== OTU1 (OVARIAN TUMOR DOMAIN-containing deubiquitinating enzyme 1) in Arabidopsis thaliana ==

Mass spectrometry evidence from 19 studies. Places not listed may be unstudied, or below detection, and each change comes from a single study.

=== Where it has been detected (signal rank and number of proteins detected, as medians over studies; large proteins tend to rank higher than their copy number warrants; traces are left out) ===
  mature pollen; rank 460 of 3700 (1 study)
  root; rank 1800 of 7100 (4 studies, 980 to 2500)
  shoot; rank 1700 of 6000 (3 studies, 1500 to 3100)
  seedling; rank 2100 of 5600 (8 studies, middle half 1900 to 2400)
  leaf epidermis; rank 1900 of 3700 (1 study)
  leaf epidermis (Arabidopsis thaliana with Fusarium graminearum); rank 2200 of 3600 (1 study)
  whole plant; rank 3300 of 7700 (2 studies, 2900 to 3700)
  seed; rank 4400 of 7800 (1 study)

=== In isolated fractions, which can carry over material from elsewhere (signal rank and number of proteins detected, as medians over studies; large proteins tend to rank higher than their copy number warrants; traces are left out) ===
  seed, monosomes; rank 1300 of 6300 (1 study)
  cell suspension culture, soluble fraction; rank 1500 of 6000 (1 study)

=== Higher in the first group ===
  nitrogen starvation vs control with nitrogen — Arabidopsis thaliana Col-0 plants — 1.8× (n=4)
  nitrogen starvation vs control with nitrogen, in atg5 knockout — Arabidopsis thaliana plants — 2.1× (n=4)

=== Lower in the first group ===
  lincomycin vs untreated, in Col-0 — 6-day-old Arabidopsis thaliana Col-0 seedlings — 2× (n=3)